Rrm2b (Ribonucleoside-diphosphate reductase subunit M2 B), Mus musculus

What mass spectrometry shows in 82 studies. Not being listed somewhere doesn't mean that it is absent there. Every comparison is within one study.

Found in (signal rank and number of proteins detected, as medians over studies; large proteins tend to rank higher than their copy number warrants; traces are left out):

late 2-cell embryo  #480 of 5200 (2 studies, 410 to 550)
late 1-cell embryo  #600 of 5200 (2 studies, 590 to 620)
MII oocytes  #610 of 5200 (3 studies, 530 to 730)
oocytes and preimplantation embryos  #650 of 2600 (1 study)
germinal vesicle oocytes  #800 of 3800 (2 studies, 770 to 840)
2-cell embryo  #570 of 1800 (2 studies, 540 to 600)
oocytes  #740 of 2800 (4 studies, 460 to 1100)
morula  #810 of 3300 (3 studies, 640 to 860)
4-cell embryo  #600 of 1700 (4 studies, 510 to 710)
1-cell embryo  #670 of 2000 (2 studies, 670 to 680)
8-cell embryo  #710 of 1900 (4 studies, 680 to 790)
metaphase II oocytes  #690 of 1600 (1 study)
full-grown oocytes  #980 of 3200 (2 studies, 940 to 1000)
mini-oocytes  #1600 of 6000 (1 study)
nucleus pulposus  #1900 of 4300 (1 study)
soleus muscle  #2800 of 5000 (2 studies, 2800 to 2900)
epididymal white adipose tissue  #2700 of 4400 (1 study)
Th2 cells  #3400 of 7100 (1 study)
brown adipose tissue  #3000 of 5400 (2 studies, 2100 to 3900)
heart  #2900 of 4600 (4 studies, 2400 to 3600)
MIN6 cells  #3900 of 8300 (1 study)
dorsal root ganglion  #4200 of 8800 (2 studies, 4000 to 4400)
cerebral cortex  #3800 of 7200 (3 studies, 3700 to 6000)
thoracic aorta  #4000 of 7900 (1 study)
kidney tubules  #3700 of 6600 (1 study)
nucleus accumbens  #3300 of 5400 (1 study)
sciatic nerve  #3800 of 7000 (3 studies, 3500 to 4400)
cytotoxic T cells  #3700 of 6800 (2 studies, 3300 to 4100)
left ventricle  #3300 of 5100 (2 studies, 2800 to 3800)
embryonic fibroblasts  #4100 of 7700 (2 studies, 3200 to 5100)
brain  #4100 of 7200 (8 studies, middle half 3800 to 5200)
hippocampus  #4100 of 7300 (7 studies, 3400 to 5400)
striatum  #4700 of 8800 (1 study)
cortex  #4100 of 6700 (1 study)
CD4+ T cells  #4500 of 7500 (2 studies, 4400 to 4500)
lung  #5000 of 9400 (2 studies, 4300 to 5700)
hypothalamus  #4300 of 6600 (2 studies, 4200 to 4400)
kidney glomerulus  #4900 of 8800 (1 study)
pancreatic islets  #5100 of 8500 (2 studies, 5000 to 5200)
B cells  #4900 of 7500 (1 study)
primary neurons  #5400 of 9200 (1 study)
thalamus  #5400 of 8800 (1 study)
glomeruli  #5700 of 9700 (1 study)
T cells  #5000 of 7400 (1 study)
kidney  #5100 of 7400 (3 studies, 3700 to 6000)
retina  #5200 of 7700 (1 study)
spleen  #5800 of 8300 (1 study)
subcutaneous adipose tissue  #6000 of 8700 (1 study)

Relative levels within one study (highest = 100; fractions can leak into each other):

4-cell embryo 100, late 2-cell embryo 90, MII oocytes 80, late 1-cell embryo 79, down to blastocyst 16
sciatic nerve 100, dorsal root ganglion 77, dorsal spinal cord 55, paw skin 41

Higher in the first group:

TLR9 ligand added vs none, in wild-type B cells stimulated with anti-IgM and anti-CD40, in splenic CD23+ B cells from mice, purified and stimulated in vitro: 1.9× (n=4)
TLR9 ligand added vs none, in Rock1 knockout B cells stimulated with anti-IgM and anti-CD40, in splenic CD23+ B cells from mice, purified and stimulated in vitro: 1.8× (n=4)
Elp3 knockout vs control, both with 50 nM rapamycin, in mouse EPP2 pancreatic cancer cells with doxycycline-induced Cas9: 1.5× (n=5)
postnatal day 5 vs day 2, in oocytes isolated from mouse ovaries: 3.4× (n=6)
p300/CBP double knockout (day 5) vs wild type, in tibialis anterior skeletal muscle of adult mice: 1.8× (n=3)
early diplotene vs late pachytene spermatocytes, in sorted male germ cells from mouse testis: quantified only in Early diplotene (n=3)
4 weeks vs 1 week of age, in spleen of C57BL/6J mice: 2.4× (n=10)

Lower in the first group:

blastocyst vs full-grown oocyte, in blastocysts from C57BL/6J female x PWK/PhJ male mice, cultured in vitro from 8-cell embryos vs full-grown oocytes of C57BL/6J female mice: 29× (n=2)
CD3/CD28 stimulation for 48 h vs not stimulated, Foxk1 knockout, in CD8+ T cells from wild-type mice: 2.2× (n=4)
Usp30 knockout vs wild type, IL-2 maintained, in in vitro activated cytotoxic T lymphocytes from mouse, maintained in IL-2: 2.1× (n=4)
bleomycin-induced fibrosis at day 28 vs healthy day 0, in lung tissue of mice: 1.5× (n=4)
450 mOsm/l medium vs 350 mOsm/l control, both at 37 °C, in quiescent primary lung fibroblasts from mice, grown to confluence in culture: 1.3× (n=2)
GCN2iB vs DMSO, in low arginine medium, in mouse MBEC4 brain microvascular endothelial cells: 1.8× (n=3)
4F mini-oocytes (day 21) vs in vivo fully grown oocytes, in oocyte-like cells (mini-oocytes) induced in culture from mouse embryonic stem cells vs fully grown oocytes collected from ovaries of mice: 1.9× (n=3)
Pkp2 conditional knockout vs control, in right ventricle of mice: 1.7× (n=5)
high-fat diet, L-NAME and chronic hypoxia vs standard chow diet, in right ventricle of adult mice: 1.5× (n=4)
high-fat diet vs control diet, in visceral white adipose tissue of adult male C57BL/6 mice: 4.5× (n=6)